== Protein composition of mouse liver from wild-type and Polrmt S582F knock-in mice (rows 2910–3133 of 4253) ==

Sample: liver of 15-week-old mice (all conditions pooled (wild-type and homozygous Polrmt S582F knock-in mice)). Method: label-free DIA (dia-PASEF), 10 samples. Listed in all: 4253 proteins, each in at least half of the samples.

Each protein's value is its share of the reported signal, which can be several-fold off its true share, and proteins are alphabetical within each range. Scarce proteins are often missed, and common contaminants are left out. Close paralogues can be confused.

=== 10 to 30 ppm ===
AP2-associated protein kinase 1 (Aak1); ABC-type organic anion transporter ABCA8B (Abca8b); ATP-binding cassette sub-family D member 1 (Abcd1); Actin-binding LIM protein 1 (Ablim1); Acyl-coenzyme A thioesterase 2, mitochondrial (Acot2); Acyl-coenzyme A thioesterase 3 (Acot3); Acyl-coenzyme A thioesterase 9, mitochondrial (Acot9); Lysosomal acid phosphatase (Acp2); Actin-like protein 6A (Actl6a); Actin-related protein 10 (Actr10); Adenosine deaminase (Ada); Arf-GAP with dual PH domain-containing protein 2 (Adap2); Protein argonaute-2 (Ago2); Adenylate kinase isoenzyme 1 (Ak1); Alpha-ketoglutarate-dependent dioxygenase alkB homolog 3 (Alkbh3); RNA demethylase ALKBH5 (Alkbh5); Pancreatic alpha-amylase 2a5 (Amy2a5); tRNA endonuclease ANKZF1 (Ankzf1); Rho guanine nucleotide exchange factor 7 (Arhgef7); ADP-ribosylation factor-like protein 8B (Arl8b); Cysteine protease ATG4B (Atg4b); Endoplasmic reticulum transmembrane helix translocase (Atp13a1); V-type proton ATPase subunit D (Atp6v1d); Cell death regulator Aven (Aven); BAG family molecular chaperone regulator 5 (Bag5); BCAS3 microtubule associated cell migration factor (Bcas3); Biogenesis of lysosome-related organelles complex 1 subunit 1 (Bloc1s1); Biogenesis of lysosome-related organelles complex 1 subunit 5 (Bloc1s5); Bridge-like lipid transfer protein family member 3B (Bltp3b); BMP-2-inducible protein kinase (Bmp2k).
Protein BUD31 homolog (Bud31); Calcium-binding protein 39 (Cab39); Calmodulin-regulated spectrin-associated protein 3 (Camsap3); Probable cysteine--tRNA ligase, mitochondrial (Cars2); Vacuolar fusion protein CCZ1 homolog (Ccz1); CMRF35-like molecule 9 (Cd300lg); Cell adhesion molecule CEACAM1 (Ceacam1); CUGBP Elav-like family member 2 (Celf2); Coiled-coil-helix-coiled-coil-helix domain-containing protein 5 (Chchd5); Cytosolic iron-sulfur assembly component 2B (Ciao2b); Calponin-2 (Cnn2); CCR4-NOT transcription complex subunit 1 (Cnot1); Conserved oligomeric Golgi complex subunit 2 (Cog2); Ubiquinone biosynthesis protein COQ4 homolog, mitochondrial (Coq4); Cytoplasmic polyadenylation element-binding protein 2 (Cpeb2); Cleavage and polyadenylation specificity factor subunit 3 (Cpsf3); Crooked neck-like protein 1 (Crnkl1); Cullin-1 (Cul1); Aspartate--tRNA ligase, mitochondrial (Dars2); dCTP pyrophosphatase 1 (Dctpp1); DENN domain-containing protein 4C (Dennd4c); Deoxyguanosine kinase, mitochondrial (Dguok); Delta(24)-sterol reductase (Dhcr24); Dehydrogenase/reductase SDR family member 7B (Dhrs7b); Dystrophin (Dmd); Dolichol-phosphate mannosyltransferase subunit 1 (Dpm1); Endothelin-converting enzyme 1 (Ece1); EEF1A lysine methyltransferase 1 (Eef1akmt1); Eukaryotic translation initiation factor 4 gamma 3 (Eif4g3); Enolase-phosphatase E1 (Enoph1).
Endoplasmic reticulum lectin 1 (Erlec1); ERO1-like protein beta (Ero1b); ERBB receptor feedback inhibitor 1 (Errfi1); Extended synaptotagmin-2 (Esyt2); Exocyst complex component 8 (Exoc8); Exosome complex component RRP41 (Exosc4); Exosome complex component RRP46 (Exosc5); Exosome complex component RRP45 (Exosc9); Protein FAM83H (Fam83h); Fructosamine-3-kinase (Fn3k); Fibronectin type-III domain-containing protein 3A (Fndc3a); Alpha-ketoglutarate-dependent dioxygenase FTO (Fto); RNA-binding protein FXR2 (Fxr2); GA-binding protein alpha chain (Gabpa); Guanylate-binding protein 7 (Gbp7); Gamma-glutamylcyclotransferase (Ggct); Glucose-induced degradation protein 8 homolog (Gid8); Glycosylated lysosomal membrane protein (Glmp); Guanine nucleotide-binding protein G(I)/G(S)/G(O) subunit gamma-12 (Gng12); Golgin subfamily A member 4 (Golga4); Golgin subfamily A member 5 (Golga5); Golgi SNAP receptor complex member 2 (Gosr2); General transcription factor IIF subunit 2 (Gtf2f2); HBS1-like protein (Hbs1l); Histone deacetylase 1 (Hdac1); E3 ubiquitin-protein ligase HECTD3 (Hectd3); Adenosine 5'-monophosphoramidase HINT3 (Hint3); Gamma-interferon-inducible lysosomal thiol reductase (Ifi30); Interferon-induced helicase C domain-containing protein 1 (Ifih1); Insulin-like growth factor-binding protein 7 (Igfbp7).
Immunoglobulin kappa chain variable 12-41 (Igkv12-41); NF-kappa-B essential modulator (Ikbkg); Interleukin-6 receptor subunit beta (Il6st); Inositol-3-phosphate synthase 1 (Isyna1); Inositol 1,4,5-trisphosphate-gated calcium channel ITPR1 (Itpr1); Kinesin-like protein KIF13A (Kif13a); Importin subunit alpha-1 (Kpna2); Kinectin (Ktn1); La-related protein 7 (Larp7); L-lactate dehydrogenase B chain (Ldhb); Leukemia inhibitory factor receptor (Lifr); Complex III assembly factor LYRM7 (Lyrm7); Lysozyme C-2 (Lyz2); Dual specificity mitogen-activated protein kinase kinase 1 (Map2k1); MAP kinase-activated protein kinase 2 (Mapkapk2); E3 ubiquitin-protein ligase makorin-2 (Mkrn2); Large ribosomal subunit protein mL44 (Mrpl44); Large ribosomal subunit protein bL9m (Mrpl9); Large ribosomal subunit protein mL66 (Mrps18a); Small ribosomal subunit protein mS40 (Mrps18b); 5-formyltetrahydrofolate cyclo-ligase (Mthfs); Translation initiation factor IF-2, mitochondrial (Mtif2); Serine/threonine-protein kinase mTOR (Mtor); Protein MTSS 1 (Mtss1); Myosin regulatory light polypeptide 9 (Myl9); Unconventional myosin-Id (Myo1d); NEDD8-activating enzyme E1 regulatory subunit (Nae1); Protein NDRG1 (Ndrg1); NADH dehydrogenase [ubiquinone] 1 alpha subcomplex subunit 11 (Ndufa11); Serine/threonine-protein kinase Nek7 (Nek7).
Serine/threonine-protein kinase Nek9 (Nek9); NF-kappa-B inhibitor beta (Nfkbib); Nidogen-2 (Nid2); Protein NipSnap homolog 2 (Nipsnap2); Nischarin (Nisch); Cytosolic 5'-nucleotidase 3A (Nt5c3a); Iron-sulfur cluster transfer protein NUBPL (Nubpl); FMR1-interacting protein NUFIP2 (Nufip2); Nuclear pore complex protein Nup214 (Nup214); Nucleoporin Nup43 (Nup43); Nuclear pore complex protein Nup98-Nup96 (Nup98); Nuclear RNA export factor 1 (Nxf1); ADP-ribose glycohydrolase OARD1 (Oard1); OCIA domain-containing protein 2 (Ociad2); Opioid growth factor receptor (Ogfr); Optineurin (Optn); Oxysterol-binding protein-related protein 11 (Osbpl11); Partitioning defective 3 homolog (Pard3); Protein mono-ADP-ribosyltransferase PARP14 (Parp14); Myomegalin (Pde4dip); Astrocytic phosphoprotein PEA-15 (Pea15); 5-phosphohydroxy-L-lysine phospho-lyase (Phykpl); Peptidyl-prolyl cis-trans isomerase NIMA-interacting 1 (Pin1); Pleckstrin homology domain-containing family F member 2 (Plekhf2); Calcium-independent phospholipase A2-gamma (Pnpla8); Polymerase delta-interacting protein 3 (Poldip3); DNA-directed RNA polymerase II subunit RPB1 (Polr2a); DNA-directed RNA polymerases I, II, and III subunit RPABC1 (Polr2e); Protein phosphatase methylesterase 1 (Ppme1); Serine/threonine-protein phosphatase 2A 56 kDa regulatory subunit alpha isoform (Ppp2r5a).
Serine/threonine-protein phosphatase 4 regulatory subunit 3A (Ppp4r3a); Lysosomal thioesterase PPT2 (Ppt2); 5'-AMP-activated protein kinase catalytic subunit alpha-1 (Prkaa1); cAMP-dependent protein kinase catalytic subunit beta (Prkacb); Vitamin K-dependent protein Z (Proz); Pre-mRNA-processing-splicing factor 8 (Prpf8); Phosphatidylinositol 3,4,5-trisphosphate 3-phosphatase and dual-specificity protein phosphatase PTEN (Pten); Prostaglandin G/H synthase 1 (Ptgs1); Receptor-type tyrosine-protein phosphatase delta (Ptprd); Pumilio homolog 1 (Pum1); Ras-related protein Rab-4A (Rab4a); Rab GTPase-activating protein 1 (Rabgap1); UV excision repair protein RAD23 homolog A (Rad23a); Ras-interacting protein 1 (Rasip1); RNA-binding motif, single-stranded-interacting protein 1 (Rbms1); E3 ubiquitin-protein ligase BRE1A (Rnf20); Protein S100-A10 (S100a10); SUMO-activating enzyme subunit 1 (Sae1); Serine--tRNA ligase, mitochondrial (Sars2); SCY1-like protein 2 (Scyl2); Nucleotide exchange factor SIL1 (Sil1); SLAIN motif-containing protein 2 (Slain2); Solute carrier family 25 member 16 (Slc25a16); Mitochondrial adenyl nucleotide antiporter SLC25A25 (Slc25a25); Solute carrier family 25 member 45 (Slc25a45); Solute carrier organic anion transporter family member 2B1 (Slco2b1); Structural maintenance of chromosomes protein 3 (Smc3); SNARE-associated protein Snapin (Snapin); Spartin (Spart); Spastin (Spast).
SPRY domain-containing protein 7 (Spryd7); Serine/arginine-rich splicing factor 4 (Srsf4); Sulfiredoxin-1 (Srxn1); Stathmin (Stmn1); Syntaxin-binding protein 2 (Stxbp2); Deoxyribonuclease TATDN1 (Tatdn1); TBC1 domain family member 15 (Tbc1d15); TBC1 domain family member 8B (Tbc1d8b); Treacle protein (Tcof1); Transcription elongation factor, mitochondrial (Tefm); Fructose-2,6-bisphosphatase TIGAR (Tigar); Transmembrane protein 120A (Tmem120a); Transportin-3 (Tnpo3); Tensin-2 (Tns2); Mitochondrial import receptor subunit TOM22 homolog (Tomm22); Mitochondrial import receptor subunit TOM40 homolog (Tomm40); Tumor necrosis factor receptor type 1-associated DEATH domain protein (Tradd); E3 ubiquitin-protein ligase TRIM21 (Trim21); CCA tRNA nucleotidyltransferase 1, mitochondrial (Trnt1); Gamma-taxilin (Txlng); Ubiquitin-associated protein 2 (Ubap2); Ubiquitin conjugation factor E4 A (Ube4a); Nucleolar transcription factor 1 (Ubtf); Ufm1-specific protease 2 (Ufsp2); Protein unc-119 homolog B (Unc119b); Vesicle-associated membrane protein 3 (Vamp3); Vesicle-associated membrane protein 7 (Vamp7); Vacuolar ATPase assembly protein VMA22 (Vma22); Vascular non-inflammatory molecule 3 (Vnn3); Vacuolar protein sorting-associated protein 16 homolog (Vps16).
Vacuolar protein sorting-associated protein 26C (Vps26c); Vacuolar protein sorting-associated protein 37B (Vps37b); Wings apart-like protein homolog (Wapl); WD repeat-containing protein 13 (Wdr13); ATPase WRNIP1 (Wrnip1); Xaa-Pro aminopeptidase 3 (Xpnpep3); Exportin-1 (Xpo1); 5'-3' exoribonuclease 2 (Xrn2); Protein yippee-like 5 (Ypel5); Palmitoyltransferase ZDHHC5 (Zdhhc5); AN1-type zinc finger protein 1 (Zfand1); Zinc finger FYVE domain-containing protein 1 (Zfyve1); Zinc fingers and homeoboxes protein 2 (Zhx2); Zinc finger ZZ-type and EF-hand domain-containing protein 1 (Zzef1).